HexCer 18:1;O2/22:2

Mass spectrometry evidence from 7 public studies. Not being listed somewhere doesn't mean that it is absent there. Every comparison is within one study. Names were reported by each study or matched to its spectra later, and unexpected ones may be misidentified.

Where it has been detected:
  liver (Mus musculus)	4 studies
  T3M4 cells (Homo sapiens)	1 study
  liver tumor (Mus musculus)	1 study
  brain (Mus musculus)	1 study

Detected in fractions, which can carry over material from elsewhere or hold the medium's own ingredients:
  SH-SY5Y cells, endolysosomes (Homo sapiens)	1 study